Sciatic nerve lipids in db/db diabetic versus db/m control mice, negative-ion LC-MS

Sciatic nerves from db/db mice, a leptin receptor-deficient model of obesity and type 2 diabetes that develops peripheral neuropathy, were compared with nerves from lean db/m controls. Lipids were profiled by reversed-phase LC-MS in negative ion mode.

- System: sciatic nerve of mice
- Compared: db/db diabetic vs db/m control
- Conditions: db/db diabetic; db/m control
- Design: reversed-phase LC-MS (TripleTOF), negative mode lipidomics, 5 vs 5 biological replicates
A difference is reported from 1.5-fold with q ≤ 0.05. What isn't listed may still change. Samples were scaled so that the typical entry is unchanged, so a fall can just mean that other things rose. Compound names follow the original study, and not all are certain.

Of 301 compounds tested, 1 was higher and 1 lower in “db/db diabetic” than in “db/m control”.

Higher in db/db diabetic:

| Molecule | Fold change | Consistent replicates |
| --- | --- | --- |
| CL 74:7 | 1.8× | 5/5 |

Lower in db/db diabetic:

| Name | Fold change | Consistent replicates |
| --- | --- | --- |
| PE P-32:0 | 2.1× | 5/5 |

Cardiolipin is confined to the inner mitochondrial membrane, so a higher CL 74:7 may reflect altered mitochondrial content or remodelling in diabetic nerve. PE P-32:0 is a minor ether-linked ethanolamine lipid.